**HNRNPUL2 (Uncharacterized protein), Sus scrofa**

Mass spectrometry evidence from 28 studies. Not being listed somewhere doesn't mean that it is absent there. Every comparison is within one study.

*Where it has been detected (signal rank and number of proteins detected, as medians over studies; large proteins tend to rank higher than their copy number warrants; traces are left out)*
  peripheral blood mononuclear cells [#110 of 2800 (1 study)]
  granulosa cells [#160 of 3700 (2 studies, 120 to 200)]
  endometrium [#210 of 5100 (1 study)]
  airway leukocytes [#260 of 2400 (1 study)]
  pancreatic ductal organoids [#560 of 8300 (1 study)]
  lung [#410 of 4200 (2 studies, 290 to 540)]
  anterior pituitary cells [#510 of 6400 (1 study)]
  ileum [#390 of 3300 (1 study)]
  IPEC-J2 cells (Sus scrofa with Salmonella enterica) [#360 of 2100 (1 study)]
  lung lower lobe [#470 of 3200 (1 study)]
  lung upper lobe [#500 of 2900 (1 study)]
  IPEC-J2 cells [#420 of 2000 (1 study)]
  cecum [#560 of 3500 (1 study)]
  cerebral cortex [#670 of 4600 (1 study)]
  jejunum [#610 of 3500 (1 study)]
  duodenum [#690 of 3500 (1 study)]
  breast [#560 of 2200 (1 study)]
  lung [#850 of 4600 (1 study)]
  kidney [#720 of 3300 (1 study)]
  proximal colon [#750 of 3500 (1 study)]
  pancreas [#1000 of 6500 (2 studies)]
  stomach pylorus [#710 of 3000 (1 study)]
  stomach fundus [#670 of 2400 (1 study)]
  glomerulus [#510 of 1400 (1 study)]
  pituitary gland [#1200 of 6400 (1 study)]
  left atrium [#1100 of 5200 (1 study)]
  right atrium [#1200 of 5200 (1 study)]
  right ventricle [#1200 of 5000 (1 study)]
  jejunum [#620 of 1300 (1 study)]
  left ventricle [#1200 of 5000 (1 study)]
  jejunum (Sus scrofa domesticus with Porcine epidemic diarrhea virus) [#650 of 1300 (1 study)]
  caudate nucleus [#1500 of 5100 (1 study)]
  liver [#1300 of 3700 (2 studies, 1100 to 1400)]
  heart [#1100 of 2400 (1 study)]
  longissimus dorsi muscle [#1600 of 5100 (1 study)]
  distal colon [#1400 of 3200 (1 study)]
  vocal fold [#1000 of 1600 (1 study)]
  skeletal muscle [#1600 of 3000 (1 study)]
  heart left ventricle [#2100 of 3500 (1 study)]

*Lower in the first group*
  6 months vs 0 months old, large-body Lijiang pigs [longissimus dorsi muscle of large-body Lijiang pigs]: 1.7× (n=3)